**rplB – Large ribosomal subunit protein uL2, Enterococcus faecalis**

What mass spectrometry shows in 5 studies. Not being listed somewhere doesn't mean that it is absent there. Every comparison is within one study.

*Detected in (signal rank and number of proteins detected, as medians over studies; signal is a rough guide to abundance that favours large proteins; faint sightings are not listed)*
* biofilm (Proteus mirabilis with Enterococcus faecalis)  #46 of 5000 (1 study)
* cultured cells  #33 of 1700 (3 studies, 15 to 290)

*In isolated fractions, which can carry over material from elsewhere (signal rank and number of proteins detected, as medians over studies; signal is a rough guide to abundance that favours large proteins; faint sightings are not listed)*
* cultured cells, soluble fraction  #23 of 1500 (1 study)